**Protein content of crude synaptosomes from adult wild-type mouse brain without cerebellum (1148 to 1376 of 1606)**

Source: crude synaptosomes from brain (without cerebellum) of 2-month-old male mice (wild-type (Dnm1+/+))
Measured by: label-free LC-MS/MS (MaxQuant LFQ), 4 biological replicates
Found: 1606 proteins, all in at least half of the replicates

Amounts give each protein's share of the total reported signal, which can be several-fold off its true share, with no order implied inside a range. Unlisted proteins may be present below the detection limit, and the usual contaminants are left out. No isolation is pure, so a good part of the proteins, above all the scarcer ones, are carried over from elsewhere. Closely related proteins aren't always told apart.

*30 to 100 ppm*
Cacna2d3
Capn2
Cnksr2
Crip2
Csnk2a2
Dars1
Ech1
Eif4a2
Fth1
Gabbr1
Grm5
Gspt1/Gspt2
Hnrnpk
Inpp4a
Lamtor1
Lrpap1
Lta4h
Micu1
Nipsnap3b
Nt5c
Psmd9
Rab8b
Rpl12
Rpl13
Rps3
Slc7a5
Snx12
Srr
Vcl

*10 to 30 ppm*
Abcd3
Abhd10
Abhd16a
Acox1
Acsf3
Adam11
Adam23
Adcy9
Adgrb3
Adgrl3
Agpat3
Aldh3a2
Alg2
Ampd2
Ap1g1
Ap1m1
Arf6
Arfip2
Arhgap32
Arhgef7
Arl3
Arl6ip5
Armc6
Arpc3
Bcat2
Cacna1a
Cacnb3
Camk4
Camkk2
Camsap3
Capns1
Ccny
Cdc37
Cep170
Cep170b
Clpb
Coa3
Coasy
Cops4
Coq9
Cpne5/Cpne8
Cpt2
Csnk2b
Ctnnd1
Cttnbp2
Cul3
Cyb5r1
Cyld
Cyth2
Dctn6
Dhrs4
Dpp3
Eef1d
Ehd1
Entpd2
Ephx2
Ermn
Fbxo41
Fn3krp
Fyn
G6pdx
Gaa
Gabarapl2
Gldc
Gnai3
Gnal
Gnb4
Gnl1
Gprc5b
Gpx4
Gripap1
Gss
Gstk1
Gstz1
Hint2
Hip1r
Hpcal1
Hsd17b12
Hspa1a/Hspa1b
Iba57
Igsf21
Ildr2
Isca1
Isca2
Kif1a
Kyat3
Lancl1
Letmd1
Lin7b
Lrrc4b
Mapk8ip3
Mmab
Mpp3
Mrpl39
Mrpl45
Mrps27
Mtfp1
Myl12b/Myl9
Nbea
Nckipsd
Ngef
Nif3l1
Nudt3
Ola1
Osbpl8
Oxsm
Pacsin2
Pcyox1
Pdap1
Pde1a
Pdia4
Pdk2
Pgs1
Pip4k2c
Pitpnm2
Plgrkt
Pnp
Pnpt1
Ppm1a
Ppp2r5c
Ppp6c
Prep
Prkce
Prkcsh
Prmt8
Prpsap2
Psma4
Psmc2
Psmd3
Psmd7
Ptpa
Ptpra
Rab11fip5
Rab39b
Rab4b
Rab8a
Rapgef2
Reep2
Rheb
Rnpep
Rpl19
Rpl26
Rpl29
Rpl7a
Rpl9
Rplp0
Rps16
Rtn4ip1
Scamp5
Sco2
Sdhc
Serpinb1a
Sh3glb1
Shmt2
Sirt5
Slc25a51
Slc2a1
Slc44a1
SLC6A9
Snx3
Snx6
Sorbs1
Sptb
Sri
Strn
Strn4
Stx7
Syt2
Tanc2
Tars2
Tecpr1
Tfam
Tfrc
Timm22
Timm29
Tmed10
Tmed9
Tmem163
Tmem9b
Tnik
Tom1
Tomm22
Tomm40l
Tpd52l2
Tpp2
Tpt1
Traf3
Trappc3
Tsg101
Ttn
Ube2m
Ube2o
Uggt1
Usp9x
Vcan
Vcpip1
Vps45
Vps52
Vwa8
Wdr48